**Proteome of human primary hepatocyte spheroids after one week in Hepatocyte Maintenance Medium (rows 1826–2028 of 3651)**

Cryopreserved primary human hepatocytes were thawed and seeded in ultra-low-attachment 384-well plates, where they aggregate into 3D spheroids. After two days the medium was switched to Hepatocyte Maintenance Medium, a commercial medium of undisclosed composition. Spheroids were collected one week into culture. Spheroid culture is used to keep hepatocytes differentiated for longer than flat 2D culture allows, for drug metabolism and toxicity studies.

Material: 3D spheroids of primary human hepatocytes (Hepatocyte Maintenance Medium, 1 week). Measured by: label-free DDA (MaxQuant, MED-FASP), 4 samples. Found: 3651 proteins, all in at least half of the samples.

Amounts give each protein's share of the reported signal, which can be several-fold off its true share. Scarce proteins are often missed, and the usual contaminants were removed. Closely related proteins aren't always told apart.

| gene name | description | abundance (ppm) | found in |
| --- | --- | --- | --- |
| SNU13 | NHP2-like protein 1 | 20 | 4/4 |
| TBC1D17 | TBC1 domain family member 17 | 20 | 4/4 |
| RAB21 | Ras-related protein Rab-21 | 20 | 4/4 |
| RUVBL1 | RuvB-like 1 | 20 | 4/4 |
| PRPSAP1 | Phosphoribosyl pyrophosphate synthase-associated protein 1 | 20 | 4/4 |
| NFS1 | Cysteine desulfurase | 20 | 4/4 |
| TM9SF2 | Transmembrane 9 superfamily member 2 | 20 | 4/4 |
| PHYHD1 | Phytanoyl-CoA dioxygenase domain-containing protein 1 | 20 | 4/4 |
| LIME1 | Lck interacting transmembrane adaptor 1 | 20 | 4/4 |
| CD151 | CD151 antigen | 20 | 4/4 |
| RAD23A | UV excision repair protein RAD23 homolog A | 20 | 4/4 |
| ACY3 | N-acyl-aromatic-L-amino acid amidohydrolase (carboxylate-forming) | 20 | 4/4 |
| MT-ND4 | NADH-ubiquinone oxidoreductase chain 4 | 20 | 4/4 |
| TTPA | Alpha-tocopherol transfer protein | 20 | 4/4 |
| CNIH1 | Protein cornichon homolog 1 | 20 | 4/4 |
| EFHD1 | EF-hand domain-containing protein D1 | 20 | 3/4 |
| PSPH | Phosphoserine phosphatase | 20 | 4/4 |
| FLII | Protein flightless-1 homolog | 20 | 4/4 |
| DUSP3 | Dual specificity protein phosphatase 3 | 20 | 4/4 |
| SPATS2L | SPATS2-like protein | 19 | 3/4 |
| MAVS | Mitochondrial antiviral-signaling protein | 19 | 4/4 |
| NBAS | NBAS subunit of NRZ tethering complex | 19 | 4/4 |
| HDHD2 | Haloacid dehalogenase-like hydrolase domain-containing protein 2 | 19 | 4/4 |
| PYM1 | Partner of Y14 and mago | 19 | 4/4 |
| PPOX | Protoporphyrinogen oxidase | 19 | 4/4 |
| OVCA2 | Esterase OVCA2 | 19 | 4/4 |
| UCHL5 | Ubiquitin carboxyl-terminal hydrolase isozyme L5 | 19 | 4/4 |
| NFKB2 | Nuclear factor NF-kappa-B p100 subunit | 19 | 4/4 |
| SLC35D1 | Nucleotide sugar transporter SLC35D1 | 19 | 3/4 |
| PUF60 | Poly(U)-binding-splicing factor PUF60 | 19 | 4/4 |
| SSR4 | Translocon-associated protein subunit delta | 19 | 3/4 |
| PLIN2 | Perilipin-2 | 19 | 3/4 |
| NUP210 | Nuclear pore membrane glycoprotein 210 | 19 | 4/4 |
| RBM8A | RNA-binding protein 8A | 19 | 4/4 |
| PLIN3 | Perilipin-3 | 19 | 3/4 |
| KLKB1 | Plasma kallikrein | 19 | 4/4 |
| DPYD | Dihydropyrimidine dehydrogenase [NADP(+)] | 19 | 4/4 |
| LONP2 | Lon protease homolog 2, peroxisomal | 19 | 4/4 |
| TMEM135 | Transmembrane protein 135 | 19 | 4/4 |
| EI24 | Etoposide-induced protein 2.4 homolog | 19 | 4/4 |
| ALDH16A1 | Aldehyde dehydrogenase family 16 member A1 | 19 | 4/4 |
| NAGLU | Alpha-N-acetylglucosaminidase | 19 | 4/4 |
| GGACT | Gamma-glutamylaminecyclotransferase | 19 | 3/4 |
| SIRT5 | NAD-dependent protein deacylase sirtuin-5, mitochondrial | 19 | 4/4 |
| MSMO1 | Methylsterol monooxygenase 1 | 19 | 3/4 |
| PGPEP1 | Pyroglutamyl-peptidase 1 | 19 | 4/4 |
| SNRPGP15 | Putative small nuclear ribonucleoprotein G-like protein 15 | 19 | 4/4 |
| GNG5 | Guanine nucleotide-binding protein G(I)/G(S)/G(O) subunit gamma-5 | 19 | 2/4 |
| PRKAB2 | 5'-AMP-activated protein kinase subunit beta-2 | 19 | 4/4 |
| NDUFB8 | NADH dehydrogenase [ubiquinone] 1 beta subcomplex subunit 8, mitochondrial | 18 | 4/4 |
| FLOT2 | Flotillin-2 | 18 | 4/4 |
| NUDT21 | Cleavage and polyadenylation specificity factor subunit 5 | 18 | 3/4 |
| G6PC1 | Glucose-6-phosphatase catalytic subunit 1 | 18 | 4/4 |
| TIMM8B | Mitochondrial import inner membrane translocase subunit Tim8 B | 18 | 4/4 |
| COQ6 | Ubiquinone biosynthesis monooxygenase COQ6, mitochondrial | 18 | 4/4 |
| SLC25A42 | Mitochondrial coenzyme A transporter SLC25A42 | 18 | 4/4 |
| C6 | Complement component C6 | 18 | 3/4 |
| MRPL1 | Large ribosomal subunit protein uL1m | 18 | 4/4 |
| HNRNPH3 | Heterogeneous nuclear ribonucleoprotein H3 | 18 | 4/4 |
| SF3A3 | Splicing factor 3A subunit 3 | 18 | 3/4 |
| GCHFR | GTP cyclohydrolase 1 feedback regulatory protein | 18 | 4/4 |
| SEC24A | Protein transport protein Sec24A | 18 | 4/4 |
| XPNPEP1 | Xaa-Pro aminopeptidase 1 | 18 | 4/4 |
| ALYREF | THO complex subunit 4 | 18 | 3/4 |
| EIF2B5 | Translation initiation factor eIF2B subunit epsilon | 18 | 4/4 |
| RSU1 | Ras suppressor protein 1 | 18 | 3/4 |
| ENSA | Alpha-endosulfine | 18 | 4/4 |
| NAA15 | N-alpha-acetyltransferase 15, NatA auxiliary subunit | 18 | 4/4 |
| PARVA | Alpha-parvin | 18 | 4/4 |
| AHCYL1/AHCYL2 | S-adenosylhomocysteine hydrolase-like protein 1 | 18 | 3/4 |
| ABCB8 | Mitochondrial potassium channel ATP-binding subunit | 18 | 4/4 |
| TRMT10C | tRNA methyltransferase 10 homolog C | 18 | 4/4 |
| NDUFB5 | NADH dehydrogenase [ubiquinone] 1 beta subcomplex subunit 5, mitochondrial | 18 | 2/4 |
| CYP4V2 | Cytochrome P450 4V2 | 18 | 3/4 |
| PNKD | Probable thioesterase PNKD | 18 | 4/4 |
| CEP290 | Centrosomal protein of 290 kDa | 18 | 4/4 |
| PRRC1 | Protein PRRC1 | 18 | 3/4 |
| TMED1 | Transmembrane emp24 domain-containing protein 1 | 18 | 4/4 |
| RAB3GAP2 | Rab3 GTPase-activating protein non-catalytic subunit | 18 | 4/4 |
| LMO7 | LIM domain only protein 7 | 17 | 4/4 |
| S100A9 | Protein S100-A9 | 17 | 4/4 |
| TIMP1 | Metalloproteinase inhibitor 1 | 17 | 3/4 |
| COX17 | Cytochrome c oxidase copper chaperone | 17 | 2/4 |
| S100A13 | Protein S100-A13 | 17 | 3/4 |
| CIAPIN1 | Anamorsin | 17 | 4/4 |
| CYP2C18 | Cytochrome P450 2C18 | 17 | 4/4 |
| ADAR | Double-stranded RNA-specific adenosine deaminase | 17 | 4/4 |
| FXR1 | RNA-binding protein FXR1 | 17 | 4/4 |
| VPS25 | Vacuolar protein-sorting-associated protein 25 | 17 | 4/4 |
| IGFBP4 | Insulin-like growth factor-binding protein 4 | 17 | 3/4 |
| PLXNB2 | Plexin-B2 | 17 | 4/4 |
| CAPN5 | Calpain-5 | 17 | 4/4 |
| COLGALT1 | Procollagen galactosyltransferase 1 | 17 | 4/4 |
| BCAT2 | Branched-chain-amino-acid aminotransferase, mitochondrial | 17 | 4/4 |
| TOLLIP | Toll-interacting protein | 17 | 4/4 |
| UBE4A | Ubiquitin conjugation factor E4 A | 17 | 4/4 |
| RTKN2 | Rhotekin-2 | 17 | 3/4 |
| TMED4 | Transmembrane emp24 domain-containing protein 4 | 17 | 3/4 |
| EIF2B4 | Translation initiation factor eIF2B subunit delta | 17 | 4/4 |
| IDH3B | Isocitrate dehydrogenase [NAD] subunit beta, mitochondrial | 17 | 4/4 |
| FUS | RNA-binding protein FUS | 17 | 4/4 |
| ABCF3 | ATP-binding cassette sub-family F member 3 | 17 | 4/4 |
| SCRN2 | Secernin-2 | 17 | 4/4 |
| GBA3 | Cytosolic beta-glucosidase | 17 | 4/4 |
| RRM2B | Ribonucleoside-diphosphate reductase subunit M2 B | 17 | 4/4 |
| RAP1A | Ras-related protein Rap-1A | 17 | 3/4 |
| RNASE4 | Ribonuclease 4 | 17 | 4/4 |
| IDNK | Probable gluconokinase | 17 | 4/4 |
| ITPA | Inosine triphosphate pyrophosphatase | 17 | 4/4 |
| EGLN1 | Egl nine homolog 1 | 17 | 4/4 |
| BAG2 | BAG family molecular chaperone regulator 2 | 17 | 4/4 |
| ABLIM3 | Actin-binding LIM protein 3 | 17 | 3/4 |
| HP1BP3 | Heterochromatin protein 1-binding protein 3 | 17 | 3/4 |
| MPDU1 | Mannose-P-dolichol utilization defect 1 protein | 17 | 3/4 |
| F10 | Coagulation factor X | 17 | 4/4 |
| IFIT3 | Interferon-induced protein with tetratricopeptide repeats 3 | 16 | 4/4 |
| SEC16A | Protein transport protein Sec16A | 16 | 4/4 |
| BCO2 | Carotenoid-cleaving dioxygenase, mitochondrial | 16 | 3/4 |
| BIN1 | Myc box-dependent-interacting protein 1 | 16 | 3/4 |
| RHOA | Transforming protein RhoA | 16 | 4/4 |
| CPSF6 | Cleavage and polyadenylation specificity factor subunit 6 | 16 | 4/4 |
| LAMA2 | Laminin subunit alpha-2 | 16 | 4/4 |
| ORMDL3 | ORM1-like protein 3 | 16 | 3/4 |
| PDF | Peptide deformylase, mitochondrial | 16 | 4/4 |
| GMDS | GDP-mannose 4,6 dehydratase | 16 | 4/4 |
| FLOT1 | Flotillin-1 | 16 | 4/4 |
| VPS4B | Vacuolar protein sorting-associated protein 4B | 16 | 3/4 |
| PSMF1 | Proteasome inhibitor PI31 subunit | 16 | 4/4 |
| OCLN | Occludin | 16 | 4/4 |
| OPA3 | Optic atrophy 3 protein | 16 | 3/4 |
| MGMT | Methylated-DNA--protein-cysteine methyltransferase | 16 | 3/4 |
| SEC16B | Protein transport protein Sec16B | 16 | 4/4 |
| MAP2K3 | Dual specificity mitogen-activated protein kinase kinase 3 | 16 | 4/4 |
| UBXN4 | UBX domain-containing protein 4 | 16 | 3/4 |
| CHMP5 | Charged multivesicular body protein 5 | 16 | 3/4 |
| IMPA1 | Inositol monophosphatase 1 | 16 | 4/4 |
| THBS1 | Thrombospondin-1 | 16 | 4/4 |
| SLC35F6 | Solute carrier family 35 member F6 | 16 | 4/4 |
| HLA-C | HLA class I histocompatibility antigen, C alpha chain | 16 | 4/4 |
| TMEM11 | Transmembrane protein 11, mitochondrial | 16 | 4/4 |
| GHDC | GH3 domain-containing protein | 16 | 4/4 |
| SMC1A | Structural maintenance of chromosomes protein 1A | 16 | 4/4 |
| PEX11A | Peroxisomal membrane protein 11A | 16 | 4/4 |
| ACSM1 | Acyl-coenzyme A synthetase ACSM1, mitochondrial | 16 | 2/4 |
| GMFB | Glia maturation factor beta | 16 | 3/4 |
| PTER | N-acetyltaurine hydrolase | 16 | 4/4 |
| THOP1 | Thimet oligopeptidase | 16 | 4/4 |
| BTF3L4 | Transcription factor BTF3 homolog 4 | 16 | 3/4 |
| CCAR2 | Cell cycle and apoptosis regulator protein 2 | 16 | 4/4 |
| RALY | RNA-binding protein Raly | 16 | 4/4 |
| SCO2 | Protein SCO2 homolog, mitochondrial | 16 | 4/4 |
| AGPAT5 | 1-acyl-sn-glycerol-3-phosphate acyltransferase epsilon | 16 | 3/4 |
| ENPP1 | Ectonucleotide pyrophosphatase/phosphodiesterase family member 1 | 16 | 4/4 |
| GGCT | Gamma-glutamylcyclotransferase | 16 | 3/4 |
| AIMP2 | Aminoacyl tRNA synthase complex-interacting multifunctional protein 2 | 16 | 4/4 |
| GLG1 | Golgi apparatus protein 1 | 16 | 4/4 |
| POFUT1 | GDP-fucose protein O-fucosyltransferase 1 | 15 | 3/4 |
| PRPSAP2 | Phosphoribosyl pyrophosphate synthase-associated protein 2 | 15 | 4/4 |
| PEX11G | Peroxisomal membrane protein 11C | 15 | 4/4 |
| SLC30A7 | Zinc transporter 7 | 15 | 4/4 |
| GPAM | Glycerol-3-phosphate acyltransferase 1, mitochondrial | 15 | 4/4 |
| BAIAP2 | BAR/IMD domain-containing adapter protein 2 | 15 | 4/4 |
| SCRIB | Protein scribble homolog | 15 | 4/4 |
| VPS13A | Intermembrane lipid transfer protein VPS13A | 15 | 4/4 |
| CREG1 | Protein CREG1 | 15 | 4/4 |
| CGNL1 | Cingulin-like protein 1 | 15 | 4/4 |
| COX7C | Cytochrome c oxidase subunit 7C, mitochondrial | 15 | 3/4 |
| TPD52L2 | Tumor protein D54 | 15 | 4/4 |
| P4HA1 | Prolyl 4-hydroxylase subunit alpha-1 | 15 | 4/4 |
| MRPL43 | Large ribosomal subunit protein mL43 | 15 | 4/4 |
| NSUN2 | RNA cytosine C(5)-methyltransferase NSUN2 | 15 | 4/4 |
| EIF2B2 | Translation initiation factor eIF2B subunit beta | 15 | 3/4 |
| CBX3 | Chromobox protein homolog 3 | 15 | 4/4 |
| SH3BGRL | Adapter SH3BGRL | 15 | 4/4 |
| DENND10/DENND10P1 | DENN domain-containing protein 10 | 15 | 3/4 |
| KRAS | GTPase KRas | 15 | 3/4 |
| QNG1 | Queuosine 5'-phosphate N-glycosylase/hydrolase | 15 | 4/4 |
| CHMP2A | Charged multivesicular body protein 2a | 15 | 4/4 |
| SULT1A4/SULT1A3 | Sulfotransferase 1A4 | 15 | 3/4 |
| CEP164 | Centrosomal protein of 164 kDa | 15 | 4/4 |
| NFIC | Nuclear factor 1 C-type | 15 | 4/4 |
| SELENOI | Ethanolaminephosphotransferase 1 | 15 | 3/4 |
| D2HGDH | D-2-hydroxyglutarate dehydrogenase, mitochondrial | 15 | 4/4 |
| C8A | Complement component C8 alpha chain | 15 | 4/4 |
| YIF1A | Protein YIF1A | 15 | 4/4 |
| CRIP2 | Cysteine-rich protein 2 | 15 | 3/4 |
| PPM1G | Protein phosphatase 1G | 15 | 3/4 |
| GET3 | ATPase GET3 | 15 | 4/4 |
| FGGY | FGGY carbohydrate kinase domain-containing protein | 15 | 4/4 |
| HYDIN | Hydrocephalus-inducing protein homolog | 15 | 4/4 |
| KRT7 | Keratin, type II cytoskeletal 7 | 15 | 4/4 |
| INHBE | Inhibin beta E chain | 15 | 4/4 |
| PKP1 | Plakophilin-1 | 14 | 3/4 |
| DHODH | Dihydroorotate dehydrogenase (quinone), mitochondrial | 14 | 4/4 |
| CTSC | Dipeptidyl peptidase 1 | 14 | 4/4 |
| DDAH2 | Putative hydrolase DDAH2 | 14 | 4/4 |
| TIMM9 | Mitochondrial import inner membrane translocase subunit Tim9 | 14 | 3/4 |
| SEC62 | Translocation protein SEC62 | 14 | 3/4 |
| BCAP29 | B-cell receptor-associated protein 29 | 14 | 3/4 |
| RHOB | Rho-related GTP-binding protein RhoB | 14 | 4/4 |
| CTSS | Cathepsin S | 14 | 3/4 |
| TPM4 | Tropomyosin 4 | 14 | 4/4 |
| ALG2 | Alpha-1,3/1,6-mannosyltransferase ALG2 | 14 | 4/4 |